## COMMD7 COMM domain-containing protein 7, Homo sapiens

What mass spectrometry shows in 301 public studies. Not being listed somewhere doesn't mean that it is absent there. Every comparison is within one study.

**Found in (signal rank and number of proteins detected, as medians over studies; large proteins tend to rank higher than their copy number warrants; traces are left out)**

• soleus muscle | no. 360 of 5800 (1 study)
• OPM-2 cells | no. 2100 of 8100 (1 study)
• IMR-90 cells | no. 2100 of 7500 (1 study)
• cultured adipocytes | no. 2100 of 6000 (1 study)
• iPSC-derived microglia | no. 2200 of 6500 (3 studies, 1800 to 3500)
• microglia | no. 2400 of 7200 (1 study)
• skin | no. 2100 of 5400 (1 study)
• HMy2.C1R cells | no. 2600 of 7700 (1 study)
• HFFF-TERT fibroblasts (Homo sapiens with human cytomegalovirus) | no. 2300 of 5800 (1 study)
• leukemic stem/progenitor cells | no. 2800 of 7800 (1 study)
• lymphoma cell lines | no. 3100 of 9100 (1 study)
• telencephalic organoids | no. 2500 of 5900 (1 study)
• MDA-MB-231-LM2 cells | no. 2500 of 5600 (1 study)
• LP-1 cells | no. 3000 of 8100 (1 study)
• bronchoalveolar lavage fluid | no. 2300 of 4600 (1 study)
• Hs 578T cells | no. 2500 of 5500 (1 study)
• dermal fibroblasts | no. 2600 of 5700 (4 studies, 1100 to 2800)
• T47D cells | no. 2600 of 5700 (4 studies, 1800 to 3800)
• macrophages | no. 2100 of 3900 (1 study)
• germinal vesicle oocytes | no. 2700 of 6000 (1 study)
• trophectoderm-like cells | no. 3200 of 8600 (1 study)
• cardiac endothelial cells | no. 3200 of 8400 (1 study)
• myocardium | no. 2700 of 6000 (1 study)
• iPSC-derived cardioids | no. 2400 of 4600 (1 study)
• mobilized peripheral blood CD34+ cells | no. 3200 of 8300 (1 study)
• subcutaneous adipose tissue | no. 2500 of 4800 (2 studies, 2100 to 2900)
• SK-BR-3 cells | no. 2700 of 5600 (1 study)
• kidney tubular epithelial cells | no. 3500 of 9200 (1 study)
• kidney | no. 2400 of 4500 (3 studies, 2400 to 3700)
• BLM cells | no. 3200 of 7700 (1 study)
• SK-OV-3 cells | no. 2600 of 4800 (1 study)
• brain endothelial cells | no. 3400 of 8500 (1 study)
• iPSC-derived dopaminergic neurons | no. 3500 of 8800 (1 study)
• iPSC-derived macrophages | no. 3200 of 7200 (2 studies, 3000 to 3400)
• pancreatic stellate cells | no. 2400 of 4200 (1 study)
• endothelial colony forming cells | no. 3400 of 8300 (1 study)
• aortic endothelial cells | no. 3500 of 8600 (1 study)
• NCI-H660 cells | no. 3700 of 9500 (1 study)
• MV4-11 cells | no. 3300 of 7400 (3 studies, 2700 to 3700)
• HUVEC | no. 3500 of 8500 (3 studies, 2800 to 3900)
• lung endothelial cells | no. 3500 of 8500 (1 study)
• PC-3 cells | no. 3300 of 7200 (4 studies, 2400 to 4200)
• blood outgrowth endothelial cells | no. 3500 of 8300 (1 study)
• dermal microvascular endothelial cells | no. 3100 of 6700 (2 studies, 3000 to 3300)
• THP-1 macrophages | no. 2900 of 5600 (4 studies, 2300 to 3600)
• AGS cells | no. 2800 of 5200 (2 studies)
• 2-cell embryo | no. 3000 of 6100 (1 study)
• SK-MEL-147 cells | no. 3500 of 8000 (1 study)
• BT-20 cells | no. 2400 of 4000 (1 study)
• SK-MEL-2 cells | no. 3200 of 6600 (1 study)
• skin-derived mast cells | no. 2500 of 4100 (1 study)
• DAOY cells | no. 3300 of 7000 (1 study)
• TIG-3 cells | no. 3200 of 6700 (1 study)
• peripheral blood mononuclear cells | no. 3100 of 6300 (3 studies, 2600 to 4300)
• HCC1937 cells | no. 2500 of 4100 (1 study)
• cardiac fibroblasts | no. 2500 of 3900 (1 study)
• monocyte-derived macrophages | no. 3000 of 5700 (5 studies, 2300 to 3700)
• HT-1080 cells | no. 3700 of 8200 (3 studies, 3300 to 5200)
• valve interstitial cells | no. 3500 of 7600 (1 study)
• liver endothelial cells | no. 3700 of 8400 (1 study)
• 1BR3-hTERT cells | no. 3500 of 7400 (1 study)
• mammary xenograft tumor (Homo sapiens with Mus musculus) | no. 3700 of 8100 (1 study)
• THP-1 macrophages (Homo sapiens with Vaccinia virus) | no. 3500 of 7200 (1 study)
• kidney endothelial cells | no. 3800 of 8500 (1 study)
• ARPE-19 cells | no. 3400 of 6600 (2 studies, 2300 to 4500)
• A549 cells (Homo sapiens with Influenza A virus) | no. 3800 of 8600 (3 studies, 3300 to 5400)
• MM.1S cells | no. 3500 of 7000 (3 studies, 3400 to 5000)
• THP-1 cells | no. 3300 of 6100 (5 studies, 3000 to 4700)
• U2OS cells | no. 3400 of 6600 (7 studies, 2700 to 5100)
• fibroblasts (Homo sapiens with human cytomegalovirus) | no. 3500 of 6600 (1 study)
• blood neutrophils | no. 2900 of 4500 (2 studies, 2300 to 3500)
• HT-29 cells | no. 4100 of 9100 (3 studies, 3600 to 5800)
• MCF-7 cells | no. 3600 of 6900 (9 studies, middle half 3300 to 4400)
• A549-ACE2 cells | no. 2900 of 4300 (1 study)
• Ewing sarcoma xenograft tumors (Homo sapiens with Mus musculus) | no. 3300 of 5600 (1 study)
• SKOV3-IP1 cells | no. 3500 of 6300 (1 study)
• A431 cells | no. 3400 of 6200 (2 studies, 3100 to 3800)
• pancreatic tumor | no. 3800 of 7600 (1 study)
• A673 cells | no. 3500 of 6300 (1 study)
• iPSC-derived astrocytes (Homo sapiens with JC polyomavirus) | no. 3800 of 7600 (1 study)
• head and neck squamous cell carcinoma tumor | no. 4200 of 9200 (1 study)
• HEK293A cells | no. 2900 of 4400 (1 study)
• temporal cortex | no. 3200 of 5300 (1 study)
• SUM159PT cells | no. 3400 of 6000 (4 studies, 2300 to 4900)
• SK-N-BE(2) cells | no. 3900 of 7600 (1 study)
• cancer cell lines | no. 3800 of 7300 (1 study)
• OCI-Ly1 cells | no. 4000 of 7900 (1 study)
• Jurkat cells | no. 3900 of 7200 (4 studies, 3300 to 4300)
• A375R cells | no. 3400 of 5600 (1 study)
• DLD-1 cells | no. 4400 of 9300 (2 studies, 3400 to 5400)
• MAST109 cells | no. 4300 of 8700 (1 study)
• A375 cells | no. 4100 of 8000 (5 studies, 3400 to 5100)
• HAP1 cells | no. 4000 of 7600 (3 studies, 3800 to 4300)
• Flp-In 293 cells | no. 4000 of 7700 (1 study)
• myotubes | no. 3200 of 4800 (1 study)
• differentiated neural progenitor cells | no. 3600 of 5900 (1 study)
• naive T cells | no. 3400 of 5400 (1 study)
• adrenal gland | no. 3900 of 6900 (2 studies, 3200 to 4500)
• LNCaP AI cells | no. 3800 of 6700 (1 study)
• exocrine pancreas | no. 3500 of 5800 (2 studies, 2800 to 4300)
• Mast97 cells | no. 4300 of 8700 (1 study)
• iPSC-derived midbrain dopaminergic neurons | no. 3800 of 6800 (2 studies, 3300 to 4300)
• iPSC-derived neurons | no. 4200 of 8100 (3 studies, 1400 to 4900)
• SW1463 cells | no. 4300 of 8600 (1 study)
• skin fibroblasts | no. 3100 of 4500 (3 studies, 2500 to 4900)
• breast tumor | no. 3800 of 6700 (1 study)
• A549 cells | no. 4000 of 7400 (10 studies, middle half 3700 to 4200)
• RKO cells | no. 3900 of 7000 (3 studies, 2400 to 4900)
• iPSC-derived cardiomyocytes | no. 3700 of 6300 (2 studies, 3300 to 4100)
• A549 cells (Homo sapiens with Influenza B virus) | no. 3400 of 5300 (1 study)
• substantia nigra | no. 3300 of 5000 (2 studies, 3000 to 3600)
• hTERT RPE-1 cells | no. 4200 of 7800 (2 studies, 3900 to 4400)
• A549-ACE2 cells (Homo sapiens with Severe acute respiratory syndrome coronavirus 2) | no. 3300 of 4800 (1 study)
• pancreatic islets | no. 3900 of 6900 (1 study)
• LNCaP cells | no. 4200 of 7700 (2 studies, 3700 to 4600)
• liver metastasis | no. 4000 of 7000 (1 study)
• MEG-01 cells | no. 4100 of 7400 (1 study)
• retinal pigment epithelium | no. 4000 of 7100 (1 study)
• kidney tubulointerstitium | no. 3900 of 6800 (1 study)
• kidney cortex | no. 3800 of 6200 (1 study)
• MEL202 R625G-DEG cells | no. 4300 of 7900 (1 study)
• HFFF-TERT fibroblasts | no. 4000 of 6900 (2 studies, 2900 to 5100)
• colorectal tumor | no. 4800 of 10000 (1 study)
• peripheral blood AML blasts | no. 3600 of 5500 (1 study)
• peripheral blood leukemia cells | no. 3700 of 5600 (2 studies, 3600 to 3700)
• KCNR cells | no. 4600 of 8700 (1 study)
• articular chondrocytes | no. 4200 of 7200 (1 study)
• LX-2 cells | no. 4200 of 7300 (2 studies, 3900 to 4500)
• MDA-MB-231 cells | no. 4000 of 6500 (12 studies, middle half 3000 to 4600)
• PANC-1 cells | no. 4500 of 8400 (3 studies, 2800 to 5000)
• HPNE cells | no. 3500 of 4900 (1 study)
• melanoma | no. 4200 of 7400 (2 studies, 3400 to 5100)
• neural stem cells | no. 4500 of 8400 (2 studies, 4100 to 4900)
• U937 cells | no. 4000 of 6400 (3 studies, 910 to 4000)
• NCI-H2030 cells | no. 3900 of 6200 (1 study)
• LPS141 cells | no. 4000 of 6600 (1 study)
• NCI-H1975 cells | no. 4400 of 7900 (1 study)
• NCI-H1568 cells | no. 4200 of 7200 (1 study)
• exocrine pancreas parenchyma | no. 3800 of 5900 (1 study)
• K562 cells | no. 4100 of 7000 (11 studies, middle half 3900 to 4700)
• memory T cells | no. 3700 of 5500 (1 study)
• BT-474 cells | no. 3900 of 6100 (3 studies, 2500 to 4500)
• induced neurons | no. 4400 of 7600 (3 studies, 4000 to 5500)
• liver sinusoidal endothelial cells | no. 4100 of 6800 (1 study)
• MCF7 and T47D cells | no. 4300 of 7400 (1 study)
• SW480 cells | no. 4400 of 7900 (5 studies, 3600 to 5800)
• GAMG cells | no. 4100 of 6600 (1 study)
• induced pluripotent stem cells | no. 4400 of 7900 (3 studies, 540 to 4800)
• jejunal enteroids | no. 4100 of 6700 (1 study)
• cultured breast cell line | no. 4200 of 6900 (1 study)
• skin organoid epidermis | no. 4200 of 7100 (1 study)
• liver | no. 3800 of 5700 (6 studies, 3300 to 4200)
• HFFF-TERT fibroblasts (Homo sapiens with Vaccinia virus) | no. 4200 of 6900 (2 studies, 3100 to 5300)
• SH-SY5Y cells | no. 4700 of 8600 (8 studies, middle half 4500 to 5100)
• OECM-1 cells | no. 4200 of 6700 (1 study)
• iPSC-derived neuronal cells | no. 4400 of 7600 (1 study)
• pleura | no. 3800 of 5500 (1 study)
• U1 cells (Homo sapiens with Human immunodeficiency virus 1) | no. 4100 of 6400 (1 study)
• cerebral cortex | no. 3800 of 5600 (1 study)
• HaCaT cells | no. 4600 of 8100 (2 studies, 4500 to 4700)
• anterior lens capsule | no. 3800 of 5500 (1 study)
• Ishikawa cells | no. 4300 of 6800 (1 study)
• HEK293 cells | no. 4500 of 7700 (7 studies, 2100 to 5400)
• A-498 cells | no. 4400 of 7400 (1 study)
• A549-hACE2 cells | no. 4200 of 6700 (1 study)
• SW620 cells | no. 4300 of 7000 (2 studies, 4100 to 4600)
• Calu-3 cells (Homo sapiens with Severe acute respiratory syndrome coronavirus 2) | no. 4500 of 7500 (2 studies, 4100 to 4900)
• HEK293T cells | no. 4700 of 8000 (8 studies, middle half 4200 to 5100)
• fibroblasts | no. 4300 of 6800 (3 studies, 2600 to 5000)
• cholangiocytes | no. 4500 of 7500 (1 study)
• A549-hACE2 cells (Homo sapiens with Severe acute respiratory syndrome coronavirus 2) | no. 4300 of 6700 (1 study)
• HepG2 cells | no. 4900 of 8500 (3 studies, 4600 to 5500)
• iPSC-derived neural cells | no. 4800 of 8300 (1 study)
• hepatic stellate cells | no. 4300 of 6400 (1 study)
• iPSC-derived retinal pigment epithelium | no. 4600 of 7600 (1 study)
• HCT116 cells | no. 4800 of 8200 (2 studies, 4500 to 5100)
• BT-549 cells | no. 4600 of 7200 (2 studies, 4500 to 4600)
• organotypic epidermis | no. 4400 of 6700 (1 study)
• TEX cells | no. 4400 of 6800 (1 study)
• MDA-MB-468 cells | no. 4900 of 8200 (2 studies, 2300 to 7400)
• T-REx-293 cells | no. 5100 of 8900 (1 study)
• EA.hy926 cells | no. 4900 of 7900 (2 studies, 4500 to 5200)
• HFFF2 cells | no. 4500 of 6700 (1 study)
• Ramos cells | no. 4500 of 6600 (1 study)
• breast | no. 4700 of 7300 (1 study)
• HaCaT cells (Homo sapiens with Human alphaherpesvirus 1) | no. 4500 of 6600 (1 study)
• HFFF2 cells (Homo sapiens with Human betaherpesvirus 5) | no. 4600 of 6800 (1 study)
• MCF10A cells | no. 4700 of 7300 (4 studies, 2400 to 5200)
• HEK293 Flp-In cells | no. 5100 of 8400 (1 study)
• renal proximal tubular epithelial cells | no. 4400 of 6400 (1 study)
• LS1034 cells | no. 4900 of 7900 (1 study)
• HFFF-TERT fibroblasts (Homo sapiens with Human betaherpesvirus 5) | no. 4900 of 7800 (1 study)
• cerebral organoids | no. 4900 of 7700 (2 studies, 4500 to 5300)
• WM239A cells | no. 4700 of 7100 (1 study)
• placenta barrier model | no. 4800 of 7200 (1 study)
• KM12SM cells | no. 4600 of 6700 (1 study)
• ovarian tumor | no. 5100 of 8100 (2 studies)
• LS180 cells | no. 5900 of 11000 (1 study)
• osteoblasts | no. 4800 of 7100 (1 study)
• KBM-7 cells | no. 5000 of 7500 (1 study)
• HMC3 cells | no. 5200 of 8200 (1 study)
• cultured cancer cells | no. 5300 of 8300 (1 study)
• embryonic stem cells | no. 5500 of 9000 (3 studies, 4400 to 5500)
• lung | no. 5500 of 8800 (1 study)
• NALM-6 cells | no. 5300 of 8100 (1 study)
• foreskin fibroblasts | no. 5000 of 7200 (1 study)
• embryoid bodies | no. 5800 of 9500 (1 study)
• Merkel cell carcinoma xenograft tumor (Homo sapiens with Mus musculus) | no. 6200 of 11000 (1 study)
• SK-MEL-28 cells | no. 6300 of 11000 (1 study)
• H441 cells | no. 5300 of 7600 (1 study)
• COR-L24 cells | no. 5900 of 8500 (1 study)
• D283 Med cells | no. 6200 of 9600 (1 study)

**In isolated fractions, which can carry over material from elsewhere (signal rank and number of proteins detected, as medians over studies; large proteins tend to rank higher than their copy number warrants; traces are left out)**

• IMR-90 cells, soluble fraction | no. 1000 of 7100 (1 study)

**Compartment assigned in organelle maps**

• cytosol | NCI-H2009 cells, NCI-H727 cells
• plasma membrane (UniProt gives cytoplasmic vesicle) | A549 cells

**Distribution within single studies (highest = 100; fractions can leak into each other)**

• thyroid cancer cells 100, pleura cancer cell lines 96, kidney cancer cell lines 74, skin cancer cell lines 74, down to bone cancer cell lines 41
• RKO cells 100, HT-29 cells 44, induced pluripotent stem cells 33
• foreskin fibroblasts 100, embryoid bodies 61, embryonic stem cells 43
• foreskin fibroblasts 100, embryoid bodies 86, embryonic stem cells 47
• BLM cells 100, SK-MEL-147 cells 89, MCF7 cells 80, A431 cells 79, down to Jurkat cells 26

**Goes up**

• BRAF-inhibitor-resistant human A375R melanoma cells selected with PLX4032 vs human A375 melanoma cells; BRAF-inhibitor-resistant A375R vs parental A375, both DMSO-treated: 1.5x (n=4)
• 10-week cortical organoids differentiated from human induced pluripotent stem cells vs human induced pluripotent stem cells (UCLiOO017-A-1 line); cortical organoids (BrainPhys medium) vs undifferentiated iPSCs: 1.9x (n=3)
• embryoid bodies differentiated from human hi12 iPSCs vs human hi12 induced pluripotent stem cells; embryoid bodies vs iPSCs: 1.4x (n=3)
• embryoid bodies differentiated from human H9 embryonic stem cells vs human H9 embryonic stem cells; embryoid body differentiation vs undifferentiated stem cells: 1.4x (n=3)
• embryoid bodies differentiated from human HS980 embryonic stem cells vs human HS980 embryonic stem cells; embryoid body differentiation vs undifferentiated stem cells: 1.8x (n=3)
• human hiPSC-derived Ngn2-induced neurons vs human hiPSCs; Ngn2-induced neurons (18 days) vs hiPSCs: 8.1x (n=2)
• H9 human embryonic stem cells differentiating into induced neurons by NGN2 induction; day 2 vs day 0 of neuronal differentiation: 1.4x (n=2)
• H9 human embryonic stem cells differentiating into induced neurons by NGN2 induction; day 4 vs day 0 of neuronal differentiation: 1.7x (n=2)
• H9 human embryonic stem cells differentiating into induced neurons by NGN2 induction; day 6 vs day 0 of neuronal differentiation: 1.9x (n=2)
• H9 human embryonic stem cells differentiating into induced neurons by NGN2 induction; day 8 vs day 0 of neuronal differentiation: 1.9x (n=2); this study has 2 more such comparisons
• human iPSC-derived cells carrying doxycycline-inducible NGN2, cultured feeder-free; day 7 of neuronal induction vs undifferentiated iPSCs: 2.5x (n=3)
• human iPSC-derived cells carrying doxycycline-inducible NGN2, cultured feeder-free; day 14 of neuronal induction vs undifferentiated iPSCs: 2.5x (n=3)
• human induced pluripotent stem cells differentiated into keratinocytes in culture; day 17 of differentiation vs day 0: 1.9x (n=5)
• human Ff-I01 iPSCs differentiated into hepatocyte-like cells in 2D culture; day 21 of differentiation vs day 0 iPSCs: 1.6x (n=3)
• human ReNcell neural stem cells differentiated into neurons; day 8 vs day 0 of neuronal induction, 2D culture: 1.4x (n=2)
• human ReNcell neural stem cells differentiated into neurons; day 18 vs day 0 of neuronal induction, 2D culture: 1.5x (n=2)
• human SK-N-BE2 neuroblastoma cells expressing Cas9; MPP8 knockout vs non-targeting control: 1.7x (n=3)

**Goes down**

• primary B cells isolated from human peripheral blood and cultured; EBV infection (4 days) vs uninfected: 1.7x (n=3)
• primary B cells isolated from human peripheral blood and cultured; EBV infection (7 days) vs uninfected: 2x (n=3)
• primary B cells isolated from human peripheral blood and cultured; EBV infection (14 days) vs uninfected: 1.6x (n=3)
• primary B cells isolated from human peripheral blood and cultured; EBV infection (28 days) vs uninfected: 1.9x (n=3)
• human HMC3 microglial cells; narciclasine (24 h) vs DMSO: 2.1x (n=3)
• human HMC3 microglial cells; Torin2 (24 h) vs DMSO: 2.1x (n=3)
• human Huh7.5 hepatoma cells transduced with lentivirus; Zika virus infection vs mock, in empty-vector control cells: quantified only in control mock (n=4)
• human induced pluripotent stem cells 201B7 vs human dermal fibroblasts HDF1388 in culture; iPSC 201B7 vs parental dermal fibroblasts: 5.2x (n=3)
• human KOLF2.1J iPSCs differentiated into neurons in culture; day 10 of neuronal differentiation vs undifferentiated iPSCs: 15x (n=5)
• human KOLF2.1J iPSCs differentiated into neurons in culture; day 21 of neuronal differentiation vs undifferentiated iPSCs: 14x (n=5)
• human K029A melanoma cells; chronic BRAF-inhibitor resistant vs parental, both DMSO-treated: 1.5x (n=3)
• primary human myotubes differentiated in culture from skeletal muscle myoblasts in serum-free medium; IGF1 supplementation vs none, day 5 of differentiation: 1.7x (n=4)
• human PaTu-8902 pancreatic cancer cells; 500 nM brequinar (7 days) vs DMSO: 1.8x (n=3)
• human PaTu-8902 pancreatic cancer cells; 5 uM brequinar (7 days) vs DMSO: 1.8x (n=3)
• human SKOV3-IP1 ovarian cancer cells; 500 nM decitabine vs untreated: 1.7x (n=3)
• human SW620 colorectal adenocarcinoma cells vs human SW480 colorectal adenocarcinoma cells; SW620 vs SW480 cells: 1.5x (n=3)
• human U-2 OS osteosarcoma cells; 32 °C vs 37 °C in non-silencing control cells: 1.5x (n=4)

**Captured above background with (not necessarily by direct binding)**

• anti-streptavidin peptide pull-downs from human HEK293T cell lysate; wild-type SNX17 C-terminal peptide pull-down vs L470G mutant peptide pull-down: quantified only in SNX17 wild-type (n=3)
• anti-FLAG pull-downs from human MDA-MB-231 cells; Flag-UBL3 pull-down vs Flag empty vector: quantified only in Flag-UBL3 (n=3)
• anti-FLAG pull-downs from human MDA-MB-231 cells; Flag-UBL3 pull-down vs Flag-UBL3 C113/114A mutant pull-down: quantified only in Flag-UBL3 (n=3)

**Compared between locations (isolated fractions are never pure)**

• Homo sapiens CD4+ T cells; nucleus vs cytosol, resting cells: 3.3x lower (n=3)
• Homo sapiens CD4+ T cells; membrane/organelle fraction vs cytosol, resting cells: 2.5x lower (n=3)
• Homo sapiens; foreskin fibroblasts vs H9 embryonic stem cells: 2.3x higher (n=3)
• Homo sapiens; foreskin fibroblasts vs HS980 embryonic stem cells: 2.1x higher (n=3)
• human neural stem cells; nucleus vs whole cell input: 1.8x lower (n=4)
• human neural stem cells; nucleus vs cytosol: 2x lower (n=4)
• Homo sapiens; RKO cells vs iPSCs: 3x higher (n=3)